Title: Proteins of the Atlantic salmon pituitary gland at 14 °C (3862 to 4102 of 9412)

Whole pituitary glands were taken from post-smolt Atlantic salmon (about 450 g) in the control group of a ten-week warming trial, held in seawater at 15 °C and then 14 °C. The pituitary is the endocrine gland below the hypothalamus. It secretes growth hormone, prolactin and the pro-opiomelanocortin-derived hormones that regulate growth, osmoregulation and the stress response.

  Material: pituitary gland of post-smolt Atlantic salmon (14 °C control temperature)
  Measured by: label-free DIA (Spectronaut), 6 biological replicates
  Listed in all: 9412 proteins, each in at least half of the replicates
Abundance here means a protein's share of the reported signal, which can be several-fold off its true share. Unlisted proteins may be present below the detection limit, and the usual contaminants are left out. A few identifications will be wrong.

LOC106564250 (Coiled-coil and C2 domain-containing protein 1A-like): 21 ppm; LOC106608923 (Collagen alpha-6(IV) chain-like isoform X1): 21 ppm, seen in 5 of 6; LOC106589122 (Protein FAM91A1 isoform X1): 21 ppm; LOC106563322 (Tight junction protein ZO-2-like isoform X1): 21 ppm, seen in 5 of 6; LOC106579998 (Negative elongation factor B-like): 21 ppm; LOC106587217 (Neuroplastin-like isoform X1): 21 ppm; LOC106589328 (Vesicle transport through interaction with t-SNAREs homolog 1A-like isoform X1): 21 ppm, seen in 5 of 6; LOC106601330 (Protein Hook homolog 2-like isoform X1): 21 ppm; LOC106589467 (Tripartite motif-containing protein 65-like): 21 ppm; LOC106594880 (Potassium voltage-gated channel subfamily A member 2-like): 21 ppm, seen in 4 of 6; LOC106574227 (Uncharacterized protein C7orf57 homolog isoform X1): 21 ppm; LOC106606379 (GTPase HRas-like): 21 ppm; LOC106577002 (cGMP-dependent protein kinase): 21 ppm; LOC106563154 (tRNA pseudouridine synthase A, mitochondrial-like isoform X1): 21 ppm; LOC106565020 (Guanine nucleotide-binding protein G(Z) subunit alpha-like): 21 ppm, seen in 5 of 6; SLIRP (SRA stem-loop-interacting RNA-binding protein, mitochondrial): 21 ppm; LOC106603827 (NACHT, LRR and PYD domains-containing protein 3-like): 21 ppm; LOC106587533 (Coatomer subunit beta): 21 ppm; LOC106607493 (Ubiquitin-conjugating enzyme E2 Z-like): 21 ppm; MOL1A (Mps one binder kinase activator-like 1A): 21 ppm; LOC106562938 (MOB kinase activator 1B): 21 ppm; LOC106579705 (Late secretory pathway protein AVL9 homolog isoform X1): 21 ppm; pit-1 (POU domain protein): 21 ppm, seen in 5 of 6; LOC106609974 (Programmed cell death protein 4): 21 ppm; LOC106574469 (Neutral cholesterol ester hydrolase 1-like): 21 ppm; LOC106606975 (Na(+)/H(+) exchange regulatory cofactor NHE-RF): 21 ppm; LOC106612240 (Vesicular integral-membrane protein VIP36-like isoform X1): 21 ppm; LOC106582467 (Cytochrome c): 21 ppm; LOC100136587 (Mx3 protein): 21 ppm; LOC106605164 (DNA repair protein XRCC1-like): 21 ppm.
LOC106589397 (cGMP-dependent protein kinase): 21 ppm; aplf (Aprataxin and PNK-like factor isoform X1): 21 ppm; cul2 (Cullin-2 isoform X1): 21 ppm; LOC106589443 (Guanine nucleotide-binding protein subunit alpha-13-like): 21 ppm; MBD3 (Methyl-CpG-binding domain protein 3): 21 ppm; LOC106603813 (CDKN2AIP N-terminal-like protein): 21 ppm; LOC106571345 (Midasin-like): 21 ppm, seen in 5 of 6; plxna1 (Plexin-A1 isoform X1): 21 ppm; LOC106600494 (Methionine aminopeptidase): 21 ppm; LOC106567504 (Gamma-aminobutyric acid receptor subunit gamma-2 isoform X1): 21 ppm, seen in 5 of 6; POB (ER membrane protein complex subunit 3): 21 ppm; LOC100380781 (Zona pellucida sperm-binding protein 3): 21 ppm; cdc73 (Parafibromin): 21 ppm; PPCE (Prolyl endopeptidase): 21 ppm; LOC106583016 (Signal peptidase complex subunit 1): 21 ppm; LOC106565347 (Ectonucleoside triphosphate diphosphohydrolase 8-like): 21 ppm; LOC106578615 (Receptor-type tyrosine-protein phosphatase N2-like isoform X1): 21 ppm; LOC106606496 (Coronin): 21 ppm; LOC106608114 (Platelet-activating factor acetylhydrolase): 21 ppm; LOC106579779 (Abhydrolase domain-containing protein 16A-like): 21 ppm; LOC106612448 (Cullin-3-like isoform X1): 21 ppm; LOC106564728 (Nuclear pore complex protein Nup133-like): 21 ppm; AAKG1 (5'-AMP-activated protein kinase subunit gamma-1): 21 ppm; LOC106584787 (Protein phosphatase 1 regulatory subunit 12A-like isoform X1): 21 ppm; LOC106579853 (Bridging integrator 3-like): 21 ppm, seen in 5 of 6; LOC106583925 (Clathrin coat assembly protein AP180-like isoform X1): 21 ppm, seen in 5 of 6; pfas (phosphoribosylformylglycinamidine synthase): 21 ppm; LOC106584151 (Prolactin regulatory element-binding protein-like isoform X2): 21 ppm, seen in 5 of 6; mkrn2 (RING-type E3 ubiquitin transferase): 20 ppm; LOC106581673 (COP9 signalosome complex subunit 8): 20 ppm.
LOC106608403 (High mobility group protein B2-like): 20 ppm; LOC106590310 (Late secretory pathway protein AVL9 homolog isoform X1): 20 ppm; LOC106610280 (General vesicular transport factor p115-like isoform X1): 20 ppm; acy1 (N-acyl-aliphatic-L-amino acid amidohydrolase): 20 ppm; LOC106604268 (Moesin-like): 20 ppm; LOC106580830 (Numb-like protein isoform X1): 20 ppm; meaf6 (Chromatin modification-related protein MEAF6): 20 ppm; MCA3 (Eukaryotic translation elongation factor 1 epsilon-1): 20 ppm; TXD14 (Thioredoxin domain-containing protein 14): 20 ppm; mapre1 (Microtubule-associated protein RP/EB family member 1): 20 ppm; LOC106578707 (Plexin domain-containing protein 2-like isoform X1): 20 ppm; RBM4 (RNA-binding protein 4): 20 ppm; LOC106587284 (Thymidine kinase 2, mitochondrial-like isoform X1): 20 ppm; LOC106588772 (Wiskott-Aldrich syndrome protein family member): 20 ppm; ppp2r5b (Serine/threonine protein phosphatase 2A regulatory subunit): 20 ppm; paox (Peroxisomal N(1)-acetyl-spermine/spermidine oxidase): 20 ppm; LOC106598984 (Dipeptidyl peptidase 9-like isoform X1): 20 ppm; lyrm4a (LYR motif-containing protein 4A): 20 ppm; sgsm3 (RUN and TBC1 domain-containing protein 3): 20 ppm; LOC106581831 (non-specific serine/threonine protein kinase): 20 ppm; strn4 (Striatin-4): 20 ppm; ccdc28a (Coiled-coil domain-containing protein 28A): 20 ppm, seen in 5 of 6; ATG3 (Ubiquitin-like-conjugating enzyme ATG3): 20 ppm; LOC106586253 (Interferon-inducible double-stranded RNA-dependent protein kinase activator A homolog): 20 ppm; LOC106592975 (Histone-arginine methyltransferase CARM1): 20 ppm; nebl (Nebulette): 20 ppm; LOC106607890 (non-specific serine/threonine protein kinase): 20 ppm; LOC100286620 (DmX-like protein 2): 20 ppm, seen in 5 of 6; LOC106580464 (Serine/threonine-protein phosphatase PGAM5, mitochondrial-like): 20 ppm; LOC106570703 (KH domain-containing, RNA-binding, signal transduction-associated protein 1-like isoform X1): 20 ppm.
LOC106581048 (Septin-5-like isoform X1): 20 ppm; eif4e1a (Eukaryotic translation initiation factor 4E-1A): 20 ppm; CO6 (Complement component C6): 20 ppm; galc (Galactocerebrosidase): 20 ppm; LOC106581829 (Pre-mRNA-processing factor 40 homolog A-like isoform X1): 20 ppm; LOC106586238 (Obg-like ATPase 1): 20 ppm, seen in 5 of 6; LOC106564665 (Neuronal-specific septin-3-like isoform X1): 20 ppm; LOC106580094 (Heterogeneous nuclear ribonucleoprotein K): 20 ppm; LOC106588067 (RNA-binding protein NOB1): 20 ppm; LOC106583412 (protein-tyrosine-phosphatase): 20 ppm; cwf19l1 (CWF19-like protein 1): 20 ppm; LOC106602525 (Eukaryotic translation initiation factor 2 subunit 1): 20 ppm; LOC106574204 (Complement C1r-A subcomponent-like isoform X1): 20 ppm; LOC106569800 (Golgi reassembly-stacking protein 1-like isoform X1): 20 ppm; LOC106586619 (F-box-like/WD repeat-containing protein TBL1X): 20 ppm; atox1 (Copper transport protein ATOX1 isoform X1): 20 ppm; NDRG1 (NDRG1): 20 ppm; MTND (Acireductone dioxygenase): 20 ppm; LOC106609339 (Zinc finger CCCH domain-containing protein 7B-like): 20 ppm; LOC106590365 (Xaa-Pro aminopeptidase 1-like): 20 ppm; nanp (N-acylneuraminate-9-phosphatase): 20 ppm; LOC106561290 (Myb/SANT-like DNA-binding domain-containing protein): 20 ppm; LOC106564201 (Trichohyalin-like isoform X1): 20 ppm; golga4 (Golgin subfamily A member 4 isoform X1): 20 ppm; fuk (L-fucose kinase): 20 ppm; LOC106586370 (MOB-like protein phocein isoform X3): 20 ppm; LOC106580504 (Protein DEK-like isoform X1): 20 ppm; NDUA2 (NADH dehydrogenase [ubiquinone] 1 alpha subcomplex subunit 2): 20 ppm; CLUS (Clusterin): 20 ppm; LOC106611680 (NADH dehydrogenase [ubiquinone] iron-sulfur protein 8, mitochondrial): 20 ppm, seen in 5 of 6.
LOC106612700 (Phospholipase D3-like): 20 ppm; LOC106591350 (Lysophosphatidylcholine acyltransferase 1-like): 20 ppm, seen in 5 of 6; LOC106601187 (Protein NLRC3-like): 20 ppm; LOC106569880 (Integrator complex subunit 3-like isoform X1): 20 ppm; LOC106606337 (Neuronal-specific septin-3-like): 20 ppm; LOC106579977 (Endophilin-B2-like isoform X1): 20 ppm; LOC106604711 (Protein YIF1): 20 ppm; LOC106585138 (non-specific serine/threonine protein kinase): 20 ppm; LOC106600263 (Uncharacterized protein LOC106600263): 20 ppm, seen in 5 of 6; prpf38a (Pre-mRNA-splicing factor 38A): 20 ppm; LOC106608156 (Protein farnesyltransferase subunit beta): 20 ppm; VP26A (Vacuolar protein sorting-associated protein 26A): 20 ppm; LOC106574701 (Formin-like protein 2): 20 ppm, seen in 5 of 6; LOC106576932 (Heat shock 70 kDa protein 12A-like isoform X1): 20 ppm; prkce (Protein kinase C): 20 ppm; IAH1 (Isoamyl acetate-hydrolyzing esterase 1 homolog): 20 ppm; fam151b (Protein FAM151B isoform X1): 20 ppm; NDUB7 (NADH dehydrogenase [ubiquinone] 1 beta subcomplex subunit 7): 20 ppm, seen in 5 of 6; LOC106595400 (Protein NLRC3-like): 20 ppm; LOC106586689 (GA-binding protein alpha chain-like): 20 ppm; LOC106566209 (Poly(RC)-binding protein 2-like isoform X1): 20 ppm, seen in 5 of 6; LOC106573328 (Protein TSSC1-like isoform X1): 20 ppm; LOC106604773 (39S ribosomal protein L18, mitochondrial-like isoform X2): 20 ppm; LOC106561786 (Guanine nucleotide-binding protein subunit beta-5): 20 ppm, seen in 5 of 6; LOC106580440 (LETM1 domain-containing protein LETM2, mitochondrial-like): 20 ppm; LOC106565454 (Hamartin-like): 20 ppm; LOC106569889 (Biogenesis of lysosome-related organelles complex 1 subunit 7): 20 ppm; LOC106575469 (Uncharacterized protein LOC106575469): 20 ppm; rpp30 (Ribonuclease P protein subunit p30 isoform X1): 20 ppm; PLCD4 (Phosphoinositide phospholipase C): 20 ppm.
LOC106570353 (Eyes absent homolog): 20 ppm; LOC106566308 (Transcription elongation factor): 20 ppm; ftsj3 (pre-rRNA processing protein FTSJ3): 20 ppm; LOC106571761 (Golgi resident protein GCP60-like isoform X1): 20 ppm; pum1 (Pumilio homolog 1 isoform X1): 20 ppm; LOC106608754 (Vigilin-like): 20 ppm; LOC106603701 (Myb-related transcription factor, partner of profilin-like): 20 ppm; TGM2 (Protein-glutamine gamma-glutamyltransferase 2): 20 ppm; LOC106572530 (Diacylglycerol kinase): 20 ppm; LOC106607856 (aminoacyl-tRNA hydrolase): 20 ppm; LOC106565588 (Exportin-2): 20 ppm; LOC106573117 (Testin): 20 ppm; gpm6a (Neuronal membrane glycoprotein M6-a): 20 ppm, seen in 5 of 6; LOC106570008 (Epsin-1-like isoform X1): 20 ppm, seen in 5 of 6; LOC106572157 (WD repeat-containing protein 7-like): 20 ppm, seen in 5 of 6; LOC106599073 (Fascin-like): 20 ppm; dnm1l (Dynamin-1-like protein isoform X1): 20 ppm; LOC106590340 (Vesicle-associated membrane protein-associated protein A-like isoform X1): 20 ppm, seen in 5 of 6; LOC106606779 (Uncharacterized protein C19orf52-like): 20 ppm; BXDC2 (Ribosome biogenesis protein BRX1 homolog): 20 ppm, seen in 5 of 6; SPON2 (Spondin-2): 20 ppm, seen in 5 of 6; LOC106584899 (DNA-directed RNA polymerase III subunit RPC6): 20 ppm; LOC106565050 (Endoplasmic reticulum-Golgi intermediate compartment protein): 20 ppm; LOC106582386 (N-myc-interactor-like): 20 ppm; cdc40 (Pre-mRNA-processing factor 17): 20 ppm; LOC106603170 (FUN14 domain-containing protein 1A-like isoform X1): 20 ppm; LOC106601133 (SRC kinase signaling inhibitor 1-like isoform X1): 20 ppm, seen in 5 of 6; LOC106569734 (BAG family molecular chaperone regulator 1): 20 ppm; LOC106577552 (Macrophage-capping protein-like isoform X1): 20 ppm; LOC106570109 (Pre-B-cell leukemia transcription factor-interacting protein 1-like isoform X1): 20 ppm.
LOC106580575 (BAG family molecular chaperone regulator 4-like): 20 ppm, seen in 4 of 6; LOC100136416 (carnitine O-palmitoyltransferase): 20 ppm; LOC106606461 (cAMP-dependent protein kinase type I-beta regulatory subunit-like): 20 ppm; LOC106562275 (Diphosphomevalonate decarboxylase): 20 ppm; LOC106593728 (Phosphoribosyl pyrophosphate synthase-associated protein 2): 20 ppm; LOC106586020 (Fas apoptotic inhibitory molecule 1-like): 20 ppm, seen in 5 of 6; LOC106588535 (Ras/Rap GTPase-activating protein SynGAP-like isoform X1): 20 ppm, seen in 4 of 6; kpna4 (Importin subunit alpha): 20 ppm; LOC106563429 (Calpain-5-like): 20 ppm, seen in 5 of 6; LOC106565702 (Nuclear pore complex protein Nup214-like isoform X1): 20 ppm; CSN8 (COP9 signalosome complex subunit 8): 20 ppm; LOC106608267 (Regulator of G-protein signaling 6-like): 20 ppm, seen in 5 of 6; LOC106574331 (Muscleblind-like protein 2a isoform X1): 20 ppm; LOC106578137 (4F2 cell-surface antigen heavy chain-like isoform X1): 20 ppm, seen in 5 of 6; LOC106602151 (UPF0462 protein C4orf33 homolog): 20 ppm; LOC106567799 (SWI/SNF-related matrix-associated actin-dependent regulator of chromatin subfamily A member 5-like isoform X1): 20 ppm, seen in 5 of 6; LOC106561367 (NADH dehydrogenase [ubiquinone] 1 alpha subcomplex subunit 9, mitochondrial-like): 20 ppm, seen in 5 of 6; smdt1 (Essential MCU regulator, mitochondrial): 20 ppm; LOC106591976 (Nuclear pore complex protein Nup50-like): 20 ppm; emg1 (Ribosomal RNA small subunit methyltransferase NEP1): 20 ppm; tarbp2 (RISC-loading complex subunit TARBP2): 20 ppm; ARL2 (ADP-ribosylation factor-like protein 2): 20 ppm; LOC106588807 (Centrosomal protein of 170 kDa-like isoform X1): 20 ppm; hgsnat (Heparan-alpha-glucosaminide N-acetyltransferase isoform X1): 20 ppm; LOC106568014 (Zinc finger protein 346-like isoform X1): 20 ppm; LOC106574311 (Pyridoxal kinase): 20 ppm; LOC106562367 (Tubby-like protein): 20 ppm, seen in 5 of 6; LOC106593927 (Uncharacterized protein): 20 ppm; LOC106561984 (Thymidine kinase 2, mitochondrial-like): 20 ppm; LOC106612933 (Replication protein A subunit): 20 ppm.
LOC106603541 (Uncharacterized protein isoform X1): 19 ppm; hadh (Hydroxyacyl-coenzyme A dehydrogenase, mitochondrial): 19 ppm; CA163 (Hcp beta-lactamase-like protein C1orf163 homolog): 19 ppm, seen in 5 of 6; LOC106564476 (Leucine-rich repeat protein SHOC-2-like): 19 ppm; LOC106607860 (Epoxide hydrolase 1): 19 ppm; LOC106577688 (Fragile X mental retardation syndrome-related protein 1-like isoform X1): 19 ppm; LOC106605475 (Protein DEK-like isoform X1): 19 ppm; LOC106611592 (Sorting nexin): 19 ppm; clybl (Citrate lyase subunit beta-like protein, mitochondrial): 19 ppm; LOC106613672 (Coatomer subunit epsilon): 19 ppm; LOC106580654 (AP-2 complex subunit mu-B-like isoform X1): 19 ppm, seen in 5 of 6; LOC106581404 (PCTP-like protein): 19 ppm; LOC106567675 (Rab GTPase-binding effector protein 1-like isoform X1): 19 ppm, seen in 5 of 6; LOC106589518 (ER lumen protein-retaining receptor): 19 ppm, seen in 5 of 6; NDUA4 (Cytochrome c oxidase subunit NDUFA4-like): 19 ppm; LOC106609571 (Staphylococcal nuclease domain-containing protein 1-like): 19 ppm, seen in 5 of 6; lama2 (Laminin subunit alpha-2): 19 ppm; RPN1 (Dolichyl-diphosphooligosaccharide--protein glycosyltransferase subunit 1): 19 ppm; LOC106612392 (Striatin-4-like isoform X1): 19 ppm; COG6 (Conserved oligomeric Golgi complex subunit 6): 19 ppm; LOC106570091 (Secretory carrier-associated membrane protein): 19 ppm; dbr1 (Lariat debranching enzyme isoform X1): 19 ppm; th1l (Negative elongation factor C/D isoform X2): 19 ppm; CX6B1 (Cytochrome c oxidase subunit): 19 ppm; LOC106577286 (Cytohesin-2 isoform X1): 19 ppm; LOC106566779 (Monoglyceride lipase-like isoform X1): 19 ppm; LOC106577906 (Sentrin-specific protease 3-like): 19 ppm, seen in 5 of 6; exoc7 (Exocyst complex component 7): 19 ppm; LOC106566909 (Complement receptor type 2-like isoform X1): 19 ppm; LOC106593517 (Cytosolic Fe-S cluster assembly factor LOC106593517): 19 ppm.
PYRG1 (CTP synthase): 19 ppm.